## RCN2, Reticulocalbin 2, Bos taurus

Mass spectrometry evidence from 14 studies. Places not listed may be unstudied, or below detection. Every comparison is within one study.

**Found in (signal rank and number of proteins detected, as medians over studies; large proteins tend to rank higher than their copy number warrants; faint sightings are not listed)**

testis [rank 200 of 4400 (1 study)]
arcuate nucleus [rank 440 of 4300 (1 study)]
4-6 cell embryo [rank 380 of 1600 (1 study)]
cumulus cells [rank 490 of 2100 (1 study)]
8-12 cell embryo [rank 430 of 1600 (1 study)]
anterior pituitary [rank 830 of 3800 (1 study)]
embryo [rank 560 of 1700 (1 study)]
oocytes [rank 480 of 840 (1 study)]
blastocyst [rank 940 of 2200 (2 studies, 720 to 1200)]
corpus luteum [rank 1000 of 1700 (1 study)]
kidney [rank 2200 of 5200 (1 study)]
submandibular gland [rank 2200 of 3100 (1 study)]
myoblasts [rank 2800 of 4800 (1 study)]
granulosa cells [rank 2700 of 4100 (1 study)]

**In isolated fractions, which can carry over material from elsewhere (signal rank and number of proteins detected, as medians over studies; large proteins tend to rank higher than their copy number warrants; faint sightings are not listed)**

rod outer segments, membranes [rank 770 of 2900 (1 study)]

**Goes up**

pregnancy month 1-2 vs estrous cycle day 8-12, in corpus luteum of German Fleckvieh dairy cows: 1.6× (n=8)